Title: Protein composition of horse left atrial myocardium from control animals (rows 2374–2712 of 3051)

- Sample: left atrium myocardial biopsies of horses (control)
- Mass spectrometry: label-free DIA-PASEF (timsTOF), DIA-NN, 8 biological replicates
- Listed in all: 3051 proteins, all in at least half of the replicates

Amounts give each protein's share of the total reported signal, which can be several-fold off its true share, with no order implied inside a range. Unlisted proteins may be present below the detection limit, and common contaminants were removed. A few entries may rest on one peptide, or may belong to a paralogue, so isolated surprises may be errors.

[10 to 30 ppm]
Complex 1 LYR protein domain-containing protein (A0A9L0S9S8); cAMP-dependent protein kinase type II-alpha regulatory subunit (A0A9L0SB35); Small nuclear ribonucleoprotein polypeptide F (A0A9L0SEY9); Angio associated migratory cell protein (AAMP) [F7BZX0]; Isoform of A0A3Q2H8Q4, ATP binding cassette subfamily A member 9 (ABCA9) [F6VPU8]; Isoform of A0A9L0SCC2, ABI family member 3 (ABI3) [A0A3Q2HDL0]; Isoform of A0A9L0R8K2, Active breakpoint cluster region-related protein (ABR) [A0A3Q2GYH9]; Isoform of F6R7L1, Acyl-CoA oxidase 2 (ACOX2) [A0A9L0SN27]; Isoform of F6U6V3, ADAM metallopeptidase domain 10 (ADAM10) [A0A3Q2HA49]; Oxysterol-binding protein (ADRM1) [F7DTG1]; Isoform of F7DU11, Acylglycerol kinase (AGK) [A0A9L0RT05]; Argonaute RISC component 1 (AGO1) [A0A9L0S438]; Isoform of A0A3Q2LCZ6, Adenosylhomocysteinase like 1 (AHCYL1) [A0A9L0R4C7]; Alpha hemoglobin stabilizing protein (AHSP) [F6RTV5]; Isoform of F7BN52, Allograft inflammatory factor 1 (AIF1) [A0A5F5PSN1]; Isoform of F7D5D9, Aminoacyl tRNA synthase complex-interacting multifunctional protein 2 (AIMP2) [A0A5F5PZP2]; Aryl hydrocarbon receptor interacting protein (AIP) [A0A9L0T8I2]; Isoform of A0A9L0SDT5, Ankyrin repeat and FYVE domain containing 1 (ANKFY1) [A0A9L0RZT5]; Isoform of A0A9L0S1N2, Anoctamin (ANO6) [A0A3Q2HJ63]; Isoform of F7CSZ7, Adipocyte plasma membrane-associated protein (APMAP) [A0A5F5Q346]; Isoform of A0A9L0SZP4, Apolipoprotein D (APOD) [A0A9L0SIX2]; ADP ribosylation factor 4 (ARF4) [A0A9L0R2I2]; ADP ribosylation factor GTPase activating protein 1 (ARFGAP1) [A0A3Q2HR52]; Rho GTPase activating protein 1 (ARHGAP1) [A0A9L0R1P2].
Isoform of A0A3Q2HAV3, Rho GTPase activating protein 10 (ARHGAP10) [A0A3Q2GRU1]; Cholinesterase (BCHE) [P81908]; Isoform of A0A9L0TFZ6, Basic transcription factor 3 (BTF3) [A0A9L0RDF3]; Isoform of A0A9L0RB63, Transcription factor BTF3 (BTF3L4) [A0A3Q2H1U5]; Chromosome 18 C2orf69 homolog (C18H2orf69) [F7BGE3]; Isoform of A0A5F5PZ48, Complement component C6 (C6) [A0A5F5PGY6]; Chromosome 7 C11orf58 homolog (C7H11orf58) [A0A9L0S6U3]; Isoform of F6SKX4, Calcyclin binding protein (CACYBP) [A0A9L0SIR0]; calcium/calmodulin-dependent protein kinase (CAMK2A) [A0A3Q2H2A7]; Capping actin protein, gelsolin like (CAPG) [A0A3Q2GTT9]; Isoform of A0A5F5Q268, Calpain-3 (CAPN3) [A0A3Q2LR15]; Isoform of F6WWW7, Capping actin protein of muscle Z-line subunit alpha 1 (CAPZA1) [A0A9L0RWA6]; Histone-arginine methyltransferase CARM1 (CARM1) [A0A5F5PKU6]; Isoform of F7A730, Caspase 3 (CASP3) [A0A3Q2H246]; Coiled-coil domain containing 50 (CCDC50) [A0A3Q2GZ45]; Monocyte differentiation antigen CD14 (CD14) [Q9TTT3]; Isoform of F7CEQ2, Tetraspanin (CD63) [A0A5F5PRY2]; Isoform of F7BMU5, Cytidine deaminase (CDA) [A0A9L0TJZ7]; CDC42 effector protein 4 (CDC42EP4) [F6U0W5]; Isoform of A0A9L0SXW3, CUGBP Elav-like family member 1 (CELF1) [A0A3Q2GSP0]; Isoform of A0A9L0RLX0, Coiled-coil-helix-coiled-coil-helix domain containing 4 (CHCHD4) [A0A9L0T4V6]; Charged multivesicular body protein 2B (CHMP2B) [A0A5F5PXX8]; Isoform of F6SFH9, Charged multivesicular body protein 6 (CHMP6) [A0A9L0RUE1]; Isoform of A0A9L0T9Z1, Cytosolic iron-sulfur assembly component 1 (CIAO1) [A0A9L0RVI5].
Isoform of A0A9L0T0U5, CDGSH iron sulfur domain 2 (CISD2) [A0A9L0TJ72]; Ciliary neurotrophic factor receptor (CNTFR) [A0A9L0R654]; Cytochrome c oxidase assembly factor 5 (COA5) [A0A5F5PKV9]; Isoform of A0A3Q2LJH2, Cordon-bleu WH2 repeat protein (COBL) [A0A3Q2LKH6]; Isoform of F6QD89, Collagen type XII alpha 1 chain (COL12A1) [A0A3Q2HPX3]; Isoform of A0A9L0T3T3, Collagen type III alpha 1 chain (COL3A1) [A0A9L0RHE1]; Isoform of F6UJY8, Uncharacterized protein (COLGALT1) [A0A9L0SPW8]; Coatomer subunit alpha (COPA) [A0A3Q2HWW0]; Coatomer subunit beta (COPB1) [F6YZP7]; Isoform of F6Z2I1, Coatomer subunit epsilon (COPE) [A0A5F5PWR2]; Coatomer subunit gamma (COPG1) [F7CY72]; Isoform of A0A3Q2KYI9, Coatomer subunit zeta (COPZ1) [A0A5F5PRC8]; Isoform of A0A9L0SJM1, Coronin (CORO6) [F7BAP5]; Isoform of A0A9L0SPE8, Carboxypeptidase Q (CPQ) [A0A3Q2HC40]; Collapsin response mediator protein 1 (CRMP1) [A0A3Q2L9A9]; Isoform of A0A9L0RTQ2, Crystallin zeta like 1 (CRYZL1) [A0A5F5PJM2]; Catenin delta 1 (CTNND1) [A0A3Q2KZ20]; Cathepsin S (CTSS) [F6VUW2]; Isoform of F7BPX8, Cathepsin V (CTSV) [A0A3Q2H4E7]; Isoform of F7CC72, Cytochrome b5 type B (CYB5B) [A0A3Q2KJ26]; Isoform of A0A9L0RH43, Cytoglobin (CYGB) [A0A3Q2I4Y4]; Isoform of A0A9L0SSS2, CYFIP related Rac1 interactor B (CYRIB) [A0A3Q2GX35]; Isoform of A0A3Q2HBZ0, DDB1 and CUL4 associated factor 6 (DCAF6) [A0A3Q2HAS5]; dCMP deaminase (DCTD) [A0A9L0R4B8].
Dolichyl-diphosphooligosaccharide--protein glycosyltransferase 48 kDa subunit (DDOST) [A0A3Q2I3T2]; Deoxyguanosine kinase (DGUOK) [F7APZ2]; Isoform of F6ZYE1, Dehydrogenase/reductase 7 (DHRS7) [A0A9L0S644]; Isoform of F6Q4S1, RNA helicase (DHX36) [A0A5F5PS63]; Isoform of A0A5F5PPC2, Disco interacting C (DIP2C) [A0A3Q2HFI3]; Isoform of F6QBH0, DnaJ heat shock protein family (Hsp40) member A3 (DNAJA3) [A0A3Q2HE86]; Isoform of F6UGD6, Dynamin 2 (DNM2) [A0A9L0RBF3]; Isoform of F7AIU7, Diphthamide biosynthesis 5 (DPH5) [A0A9L0RPL3]; D-aminoacyl-tRNA deacylase 2 (DTD2) [A0A9L0S8H0]; Dystrobrevin alpha (DTNA) [A0A3Q2HM77]; Deoxyuridine 5'-triphosphate nucleotidohydrolase (DUT) [A0A3Q2H2S3]; Isoform of F6XFJ1, Dynein light chain Tctex-type 1 (DYNLT1) [A0A3Q2GUB9]; Isoform of A0A3Q2I8J5, Ecm29 proteasome adaptor and scaffold (ECPAS) [A0A3Q2HF50]; Endothelial differentiation related factor 1 (EDF1) [F6REL2]; Isoform of F6VUI6, Elongation factor Tu GTP binding domain containing 2 (EFTUD2) [A0A9L0TF57]; Isoform of A0A9L0RMK0, Eukaryotic translation initiation factor 3 subunit J (EIF3J) [A0A5F5PU83]; Isoform of F6TMT6, Eukaryotic translation initiation factor 3 subunit L (EIF3L) [A0A3Q2I0M6]; ATP-dependent RNA helicase (EIF4A1) [F6XTN1]; ElaC ribonuclease Z 2 (ELAC2) [A0A9L0S230]; Isoform of A0A9L0S1Q6, Emerin (EMD) [F7BN08]; Ectonucleotide pyrophosphatase/phosphodiesterase 6 (ENPP6) [F7B9I7]; Isoform of A0A9L0STX3, Ectonucleoside triphosphate diphosphohydrolase 1 (ENTPD1) [A0A9L0SMF9]; Isoform of F6RHC5, Aminopeptidase (ERAP2) [A0A5F5Q0F8]; Isoform of A0A9L0R477, ERH mRNA splicing and mitosis factor (ERH) [A0A9L0ST69].
Coagulation factor XIII B chain (F13B) [A0A9L0S2P1]; Family with sequence similarity 98 member A (FAM98A) [F6Z4V6]; Isoform of A0A9L0T4U2, FERM, ARH/RhoGEF and pleckstrin domain protein 2 (FARP2) [A0A9L0RIC8]; FAU ubiquitin like and ribosomal protein S30 fusion (FAU) [A0A9L0SHU9]; Isoform of A0A3Q2H071, fructose-bisphosphatase (FBP1) [A0A3Q2GTE1]; F-box and leucine rich repeat protein 8 (FBXL8) [A0A3Q2HZ50]; Isoform of A0A9L0T5G9, F-box protein 3 (FBXO3) [A0A3Q2KP86]; Tyrosine-protein kinase (FGR) [F7CK20]; Flavin adenine dinucleotide synthetase 1 (FLAD1) [A0A9L0TAM0]; Isoform of A0A9L0SUU3, Protein farnesyltransferase subunit beta (FNTB) [A0A5F5PV80]; Isoform of A0A9L0TGG6, G3BP stress granule assembly factor 2 (G3BP2) [A0A3Q2H284]; GCS light chain (GCLM) [F6WKI2]; Isoform of F6WDM0, Gem nuclear organelle associated protein 5 (GEMIN5) [A0A3Q2H9B3]; Isoform of F6SQ75, Geranylgeranyl diphosphate synthase 1 (GGPS1) [A0A9L0R2C0]; Gap junction protein (GJA1) [F6SK35]; GLI pathosis related 2 (GLIPR2) [A0A9L0RLJ1]; Isoform of A0A9L0RDB3, Glutaredoxin 2 (GLRX2) [F7D0H4]; G protein subunit alpha i3 (GNAI3) [F7B435]; G protein subunit alpha q (GNAQ) [A0A3Q2IAY3]; G protein nucleolar 1 (putative) (GNL1) [A0A9L0RQ90]; N-acetylglucosamine-6-sulfatase (GNS) [A0A3Q2I189]; Isoform of F7BBI4, Golgi reassembly stacking protein 2 (GORASP2) [A0A9L0TL92]; Glutamate ionotropic receptor NMDA type subunit 3A (GRIN3A) [A0A9L0RF62]; Isoform of A0A9L0RZI5, GRIP1 associated protein 1 (GRIPAP1) [A0A3Q2HX57].
GrpE like 1, mitochondrial (GRPEL1) [A0A9L0SDF9]; G1 to S phase transition 2 (GSPT2) [A0A5F5Q1J0]; GTP binding protein 3, mitochondrial (GTPBP3) [F7BP68]; guanylate cyclase (GUCY1B1) [F6WH64]; H1.10 linker histone (H1-10) [A0A9L0RBP9]; H1.2 linker histone, cluster member (H1-2) [A0A9L0RHQ8]; Hyaluronan binding protein 4 (HABP4) [A0A3Q2H2A1]; Isoform of A0A9L0RHR0, HBS1-like protein (HBS1L) [A0A3Q2GU50]; 5'-deoxynucleotidase HDDC2 (HDDC2) [F6RNY9]; Isoform of A0A3Q2L8N9, HDGF like 2 (HDGFL2) [A0A3Q2KNR3]; Isoform of F6T7J1, Beta-hexosaminidase (HEXA) [A0A5F5PPC4]; Isoform of A0A9L0R7Y7, Homer scaffold protein 2 (HOMER2) [A0A9L0TC55]; Heat shock protein family A (Hsp70) member 4 like (HSPA4L) [A0A9L0R8B3]; HtrA serine peptidase 1 (HTRA1) [A0A3Q2H9Q8]; Immunoglobulin binding protein 1 (IGBP1) [A0A3Q2H9H1]; Isoform of F6VWA8, Insulin like growth factor 2 receptor (IGF2R) [A0A3Q2HP57]; Isoform of A0A5F5PR48, ILK associated serine/threonine phosphatase (ILKAP) [A0A3Q2HJ42]; Protein IMPACT (IMPACT) [F7CJV0]; Isoform of F7C5S4, Importin 5 (IPO5) [A0A9L0T427]; Isoform of F6QLZ6, Integrin subunit alpha 5 (ITGA5) [A0A5F5PIJ7]; Isoform of A0A9L0SUH9, Integrin subunit alpha 6 (ITGA6) [A0A5F5PUR0]; Isoform of F7BIS4, Intersectin 1 (ITSN1) [F7B7H2]; Isoform of A0A9L0THN8, Jupiter microtubule associated homolog 2 (JPT2) [A0A9L0S865]; Isoform of F6ZS05, Kelch like family member 31 (KLHL31) [A0A3Q2H4V6].
Isoform of A0A9L0TM07, L1 cell adhesion molecule (L1CAM) [A0A3Q2I254]; Isoform of A0A5F5PJF4, Ragulator complex protein LAMTOR1 (LAMTOR1) [A0A3Q2GWU2]; Late endosomal/lysosomal adaptor, MAPK and MTOR activator 2 (LAMTOR2) [F6Z4M4]; Isoform of F7AE84, Ragulator complex protein LAMTOR4 (LAMTOR4) [A0A5F5PG10]; Isoform of A0A9L0TDM5, Leucyl and cystinyl aminopeptidase (LNPEP) [A0A3Q2ICE5]; Annexin (LOC100052045) [A0A5F5Q0A5]; Isoform of A0A3Q2HHC7, Membrane cofactor protein (LOC100057176) [A0A3Q2H6L1]; Isoform of A0A5F5PI45, Ig-like domain-containing protein (LOC100059994) [A0A3Q2HTG9]; CN hydrolase domain-containing protein (LOC100067649) [A0A9L0RVT4]; GB1/RHD3-type G domain-containing protein (LOC105761007) [F7D8W6]; Small ribosomal subunit protein mS39 (LOC111771997) [A0A3Q2HBG9]; Large ribosomal subunit protein uL1m (LOC111772382) [A0A3Q2GX03]; Isoform of A0A9L0SGJ2, Mitochondrial ribosomal protein S28 (LOC111774909) [F6VLQ6]; Isoform of A0A9L0S374, Leucine rich repeat and sterile alpha motif containing 1 (LRSAM1) [A0A9L0S298]; Isoform of A0A9L0T773, LSM3 homolog, U6 small nuclear RNA and mRNA degradation associated (LSM3) [A0A9L0RN55]; Isoform of A0A9L0TJJ8, U6 snRNA-associated Sm-like protein LSm4 (LSM4) [F6RM65]; Isoform of F6XLB9, Mannose-6-phosphate receptor, cation dependent (M6PR) [A0A3Q2IED8]; Matrix AAA peptidase interacting protein 1 (MAIP1) [A0A5F5PZE4]; Isoform of F7DNX7, Multiple coagulation factor deficiency 2, ER cargo receptor complex subunit (MCFD2) [A0A5F5PFH6]; Isoform of A0A9L0TGB2, Calcium uniporter protein (MCU) [A0A3Q2LI86]; Methionine aminopeptidase 2 (METAP2) [A0A3Q2HPK6]; Isoform of F6U012, Cyanocobalamin reductase / alkylcobalamin dealkylase (MMACHC) [A0A3Q2LND6]; Matrix metallopeptidase 2 (MMP2) [A0A3Q2H348]; Isoform of F6SH74, Multimerin 2 (MMRN2) [A0A3Q2LDR3].
Mitochondrial ribosomal protein S14 (MRPS14) [F7C1X2]; Mitochondrial ribosomal protein S2 (MRPS2) [A0A9L0RQ18]; Isoform of F6TCA0, Mitochondrial ribosomal protein S27 (MRPS27) [A0A9L0S3Y6]; Small ribosomal subunit protein mS31 (MRPS31) [F6YXL8]; Isoform of A0A9L0TB29, Magnesium transporter (MRS2) [A0A5F5PQI0]; Isoform of A0A9L0SJP2, Mature T cell proliferation 1 (MTCP1) [A0A5F5PPG3]; Isoform of F6RQS3, Mitochondrial fission process protein 1 (MTFP1) [A0A5F5PP34]; Isoform of F6T814, Mitochondrial fission regulator 1 like (MTFR1L) [A0A9L0SHY6]; Methylenetetrahydrofolate reductase (MTHFR) [A0A3Q2HUW6]; Isoform of F6X1C9, Mitochondrial translational initiation factor 3 (MTIF3) [A0A9L0T5V5]; Isoform of A0A9L0SY25, Metaxin 2 (MTX2) [A0A5F5PHR0]; Isoform of A0A9L0RPC6, Myosin IC (MYO1C) [A0A3Q2HBC0]; Isoform of A0A9L0SXH4, NAD synthetase 1 (NADSYN1) [A0A9L0RAA4]; NSF attachment protein alpha (NAPA) [F7DE75]; Isoform of F6ZB48, Neurofilament medium chain (NEFM) [A0A9L0RFY1]; Isoform of F7AVH3, NIMA related kinase 9 (NEK9) [A0A9L0T931]; Isoform of F6TME6, Nuclear factor NF-kappa-B p105 subunit (NFKB1) [A0A3Q2HC64]; Nucleoside diphosphate kinase (NME3) [A0A3Q2HCQ4]; N-myristoyltransferase 1 (NMT1) [A0A9L0RAA8]; Isoform of F7CIW5, NPC intracellular cholesterol transporter 2 (NPC2) [A0A3Q2GUW1]; Isoform of A0A3Q2KVZ1, Neuroplastin (NPTN) [A0A3Q2GV97]; Neuropeptide Y (NPY) [A0A5F5PZX1]; Isoform of A0A3Q2HEC4, Nebulin related anchoring protein (NRAP) [A0A3Q2GVG4]; Neuropilin (NRP1) [A0A5F5PWG4].
Cytosolic Fe-S cluster assembly factor NUBP2 (NUBP2) [F6RMK9]; NudC domain-containing protein 1 (NUDCD1) [A0A3Q2H220]; Nudix hydrolase 19 (NUDT19) [A0A9L0TMY8]; O-acyl-ADP-ribose deacylase 1 (OARD1) [A0A9L0RZZ0]; Isoform of F6Z4I6, UDP-N-acetylglucosamine--peptide N-acetylglucosaminyltransferase 110 kDa subunit (OGT) [A0A3Q2HQQ6]; Isoform of F7A1N9, Outer mitochondrial membrane lipid metabolism regulator OPA3 (OPA3) [A0A9L0RMX0]; Isoform of A0A9L0RIJ2, Oxysterol-binding protein (OSBPL9) [A0A3Q2I5S7]; OXA1L mitochondrial inner membrane protein (OXA1L) [A0A3Q2IEB9]; Isoform of A0A9L0SSB6, Oxidoreductase NAD binding domain containing 1 (OXNAD1) [A0A9L0S979]; Protein-arginine deiminase (PADI2) [F6ZCA4]; Poly(A) binding protein interacting protein 1 (PAIP1) [A0A3Q2LS30]; P21 (RAC1) activated kinase 1 (PAK1) [A0A9L0RVD0]; Isoform of A0A3Q2HKA8, Palladin, cytoskeletal associated protein (PALLD) [A0A3Q2HAV5]; 3'-phosphoadenosine 5'-phosphosulfate synthase 1 (PAPSS1) [A0A9L0S9I2]; Prolyl-tRNA synthetase 2, mitochondrial (PARS2) [A0A9L0SSN4]; Isoform of F6VS59, Parvin beta (PARVB) [A0A3Q2ICP0]; Isoform of A0A3Q2H8C6, K Homology domain-containing protein (PCBP2) [A0A3Q2H024]; Procollagen C-endopeptidase enhancer (PCOLCE) [F6WZ69]; Isoform of A0A9L0SKG7, Platelet and endothelial cell adhesion molecule 1 (PECAM1) [A0A3Q2HAP3]; Isoform of A0A3Q2H612, non-specific serine/threonine protein kinase (PIK3R4) [A0A3Q2GWF7]; Plakophilin 2 (PKP2) [A0A3Q2GT10]; Isoform of A0A9L0T7G6, Pleckstrin homology domain containing A2 (PLEKHA2) [A0A9L0QWN9]; Isoform of A0A9L0SRM1, Perilipin 3 (PLIN3) [A0A9L0RV37]; Perilipin 4 (PLIN4) [A0A3Q2LFC7].
Isoform of F6V2X7, Procollagen-lysine,2-oxoglutarate 5-dioxygenase 1 (PLOD1) [A0A9L0T8Q4]; RNA polymerase II subunit D (POLR2D) [A0A3Q2H802]; Cytochrome p450 oxidoreductase (POR) [A0A9L0S2P0]; Phosphopantothenoylcysteine synthetase (PPCS) [F6PHL5]; Isoform of F7AYW3, Protein phosphatase 1 catalytic subunit gamma (PPP1CC) [A0A9L0R8T5]; Isoform of F6UWT0, Protein phosphatase 1 regulatory subunit (PPP1R12A) [F6UN96]; Isoform of F6YTY2, Protein phosphatase 1 regulatory subunit 8 (PPP1R8) [A0A9L0SDP5]; Isoform of A0A3Q2H6M8, Protein phosphatase 3 regulatory subunit B, alpha (PPP3R1) [A0A9L0TFT3]; Isoform of F6ZS28, Protein kinase AMP-activated non-catalytic subunit gamma 1 (PRKAG1) [A0A5F5PJY6]; Isoform of A0A3Q2I8D9, Protein kinase C (PRKCA) [A0A3Q2HHM8]; Pre-mRNA processing factor 38B (PRPF38B) [A0A9L0T0R3]; Isoform of F7CKR6, Pre-mRNA processing factor 4 (PRPF4) [A0A3Q2HR67]; Isoform of A0A3Q2HK42, Peroxiredoxin like 2A (PRXL2A) [A0A9L0R247]; Proteasome subunit beta (PSMB10) [F6SZ35]; Isoform of F7BBH3, 26S proteasome non-ATPase regulatory subunit 5 (PSMD5) [A0A5F5PTM2]; Proteasome assembly chaperone 4 (PSMG4) [A0A5F5PI43]; Isoform of A0A9L0STE6, Protein prenyltransferase alpha subunit repeat containing 1 (PTAR1) [A0A3Q2L9F2]; Isoform of F6XG47, protein-tyrosine-phosphatase (PTPN7) [A0A3Q2I119]; Isoform of A0A3Q2ICH4, Paxillin (PXN) [A0A9L0T7A3]; Isoform of F6RLH2, PYD and CARD domain containing (PYCARD) [A0A9L0TP02]; Isoform of A0A3Q2KRL5, RAB1A, member RAS onco family (RAB1A) [A0A3Q2KK41]; Isoform of A0A9L0SEM2, RAB35, member RAS onco family (RAB35) [A0A5F5PG60]; Isoform of F6XUT5, RAB39A, member RAS onco family (RAB39A) [A0A9L0S5I7]; RAB5C, member RAS onco family (RAB5C) [F6QLC6].
Rabaptin, RAB GTPase binding effector protein 2 (RABEP2) [A0A3Q2LPQ6]; Ras-related protein Rap-2 (RAP2B) [A0A3Q2I008]; Isoform of A0A5F5PFQ7, Rap guanine nucleotide exchange factor 1 (RAPGEF1) [A0A3Q2H5B1]; RB binding protein 4, chromatin remodeling factor (RBBP4) [A0A9L0RLE6]; Isoform of A0A9L0RSP9, Ribokinase (RBKS) [A0A3Q2H888]; Retinol binding protein 2 (RBP2) [F7BYU6]; Isoform of A0A3Q2HGE6, Regulator of microtubule dynamics 1 (RMDN1) [A0A3Q2H9B1]; Ribonuclease T2 (RNASET2) [F6XNT7]; Isoform of F6TXP6, Ring finger protein 123 (RNF123) [A0A9L0R772]; Isoform of A0A9L0T8M5, Uncharacterized protein (RPL19) [A0A9L0R695]; Ribosomal protein L24 (RPL24) [F6Y6W2]; Large ribosomal subunit protein eL30 (RPL30) [F6YBQ6]; Uncharacterized protein (RPL32) [A0A9L0SPZ7]; 60S acidic ribosomal protein P0 (RPLP0) [F6TTP1]; Isoform of A0A5F5PKB4, Uncharacterized protein (RPS15) [A0A9L0S7J1]; Isoform of A0A9L0RJJ0, Ribosomal protein S6 kinase (RPS6KA3) [A0A3Q2I645]; Isoform of F6YYG9, Ribonucleotide reductase catalytic subunit M1 (RRM1) [A0A9L0R9U0]; Protein S100 (S100A16) [F7C5Z7]; Isoform of A0A3Q2HCA3, SUMO1 activating enzyme subunit 1 (SAE1) [A0A9L0T0T6]; Secretion associated Ras related GTPase 1A (SAR1A) [F7BD89]; Isoform of F7C5Y4, Spliceosome associated factor 3, U4/U6 recycling protein (SART3) [A0A5F5PSU0]; Isoform of A0A9L0TI04, Somatomedin B and thrombospondin type 1 domain containing (SBSPON) [F7AIW1]; Scavenger receptor class A member 5 (SCARA5) [A0A3Q2HQF7]; Isoform of A0A9L0R6E9, Syndecan (SDC2) [A0A3Q2L2V9].
Isoform of F6V478, SEC61 translocon subunit alpha 2 (SEC61A2) [A0A5F5PFR1]; Selenoprotein W (SELENOW) [A0A3Q2LQW0]; Isoform of F7CD67, Selenophosphate synthetase 1 (SEPHS1) [A0A5F5Q068]; Isoform of A0A9L0RS66, Splicing factor 3b subunit 1 (SF3B1) [F6WZ50]; Isoform of A0A9L0RE13, Splicing factor 3b subunit 2 (SF3B2) [A0A5F5PFU1]; Solute carrier family 16 member 1 (SLC16A1) [A0A3Q2HUY7]; Isoform of F7DG86, Solute carrier family 25 member 13 (SLC25A13) [A0A3Q2LEN1]; Solute carrier family 25 member 20 (SLC25A20) [F7DCX4]; Solute carrier family 25 member 46 (SLC25A46) [A0A9L0R4R1]; Isoform of F7BBA7, Choline transporter-like protein (SLC44A2) [A0A5F5PSJ0]; Isoform of A0A3Q2HIU3, non-specific serine/threonine protein kinase (SLK) [A0A3Q2GUE0]; Isoform of A0A9L0RVU7, WD40 repeat-containing protein SMU1 (SMU1) [A0A3Q2L5C8]; U5 small nuclear ribonucleoprotein 200 kDa helicase (SNRNP200) [F7E0H9]; Sorting nexin 18 (SNX18) [A0A9L0RFA6]; Sorting nexin 27 (SNX27) [A0A3Q2HLB7]; Isoform of A0A9L0TTN2, Sorting nexin (SNX6) [A0A3Q2GXN7]; Isoform of A0A9L0SRS6, Sorting nexin (SNX9) [A0A3Q2GWK7]; Sortilin 1 (SORT1) [F6VZ05]; Isoform of F7APH4, SPARC (SPARC) [A0A3Q2H253]; Isoform of F6Z1X6, SPARC like 1 (SPARCL1) [A0A5F5Q2Q6]; Striated muscle enriched protein kinase (SPEG) [A0A3Q2LQW8]; Serine peptidase inhibitor Kazal type 5 (SPINK5) [F6W1Z1]; Sepiapterin reductase (SPR) [F7BPB8]; Spectrin alpha, erythrocytic 1 (SPTA1) [F6ZK25].
Isoform of F6Y205, Sulfide quinone oxidoreductase (SQOR) [A0A9L0R6U6]; Signal recognition particle subunit SRP72 (SRP72) [A0A5F5Q168]; Isoform of A0A3Q2ICJ6, Translocon-associated protein subunit alpha (SSR1) [A0A3Q2HCH3]; Isoform of A0A9L0RBT0, Translocon-associated protein subunit delta (SSR4) [A0A3Q2I7P9]; Signal transducing adaptor molecule 2 (STAM2) [A0A9L0RJV3]; Isoform of A0A9L0TEY3, Uncharacterized protein (STARD9) [A0A9L0RB18]; Signal transducer and activator of transcription 4 (STAT4) [A0A9L0RG03]; Signal transducer and activator of transcription (STAT5A) [A0A5F5PS00]; Isoform of A0A9L0T7F4, dolichyl-diphosphooligosaccharide--protein glycotransferase (STT3A) [A0A3Q2H892]; Isoform of F6SMP0, Syntaxin 12 (STX12) [A0A9L0R5W4]; Isoform of A0A9L0T6D3, Succinyl-CoA:glutarate-CoA transferase (SUGCT) [A0A3Q2I954]; Isoform of F6XVE9, Synapsin I (SYN1) [A0A9L0R1S6]; Isoform of F7DZH1, Synaptopodin 2 like (SYNPO2L) [A0A9L0S3G7]; Isoform of A0A9L0RI01, TatD DNase domain containing 3 (TATDN3) [A0A5F5PQD3]; Isoform of F6Z3H5, Trans-2,3-enoyl-CoA reductase like (TECRL) [A0A3Q2HU48]; Transferrin receptor protein 1 (TFRC) [Q2V905]; Isoform of F7AUQ1, TP53 induced glycolysis regulatory phosphatase (TIGAR) [A0A3Q2GY37]; Isoform of A0A9L0T225, Translocase of inner mitochondrial membrane domain containing 1 (TIMMDC1) [A0A9L0S2D1]; Isoform of A0A3Q2HXA2, Tight junction protein 2 (TJP2) [A0A3Q2GWH2]; Transmembrane p24 trafficking protein 2 (TMED2) [A0A9L0STL2]; Transmembrane p24 trafficking protein 9 (TMED9) [F6VM62]; Isoform of F7C586, Transmembrane protein 106B (TMEM106B) [A0A9L0RCV8]; Isoform of F6QK19, Transmembrane protein 177 (TMEM177) [A0A9L0T4W8]; Translocase of outer mitochondrial membrane 20 (TOMM20) [A0A9L0RFA8].
non-specific serine/threonine protein kinase (TP53RK) [A0A3Q2H0S5]; Isoform of F7DTC7, Tripartite motif containing 55 (TRIM55) [A0A3Q2I259]; Thyroid hormone receptor interactor 6 (TRIP6) [A0A9L0SGS8]; tRNA methyltransferase 10 homolog C (TRMT10C) [F6UYB6]; tRNA (adenine(58)-N(1))-methyltransferase catalytic subunit TRMT61A (TRMT61A) [F6RVB1]; Isoform of F7E2T3, Tetratricopeptide repeat domain 1 (TTC1) [A0A3Q2HGC3]; Taxilin beta (TXLNB) [H9GZV8]; Thioredoxin reductase 3 (TXNRD3) [A0A9L0RS74]; Isoform of A0A9L0S913, U2 small nuclear RNA auxiliary factor 2 (U2AF2) [A0A9L0S799]; Isoform of A0A5F5Q1T7, Ubiquitin conjugating enzyme E2 F (putative) (UBE2F) [A0A5F5PMY4]; Ubiquitin protein ligase E3 component n-recognin 1 (UBR1) [A0A9L0R545]; UBX domain protein 10 (UBXN10) [A0A9L0R683]; Ubiquitin recognition factor in ER associated degradation 1 (UFD1) [A0A9L0R782]; Isoform of A0A9L0RRQ9, Ubiquinol-cytochrome c reductase complex assembly factor 1 (UQCC1) [A0A3Q2HEC2]; Isoform of F6UHT1, Ubiquitin carboxyl-terminal hydrolase (USP4) [A0A3Q2GZT4]; Isoform of A0A3Q2L9U6, Ubiquitin carboxyl-terminal hydrolase 7 (USP7) [A0A3Q2GWN6]; Valine--tRNA ligase (VARS1) [F6UXK2]; Isoform of A0A9L0RZ38, VPS28 subunit of ESCRT-I (VPS28) [F6UHG8]; Vacuolar protein sorting 36 homolog (VPS36) [A0A9L0TQR9]; Isoform of A0A9L0RNQ0, Vesicle trafficking 1 (VTA1) [A0A5F5PUL3]; Isoform of A0A9L0SYE1, von Willebrand factor A domain containing 1 (VWA1) [A0A3Q2IB36]; Isoform of A0A9L0R734, von Willebrand factor (VWF) [A0A061DBP6]; Ubiquitin thioesterase OTU (YOD1) [F6WHV2]; Zinc finger and BTB domain containing 8 opposite strand (ZBTB8OS) [A0A9L0SWD0].
Zinc finger AN1-type containing 2B (ZFAND2B) [A0A3Q2H6D5]; Isoform of F7AU64, Zinc finger FYVE domain-containing protein (ZFYVE16) [A0A3Q2HB71]; Isoform of F6WEU3, CAAX prenyl protease (ZMPSTE24) [A0A3Q2H6I7].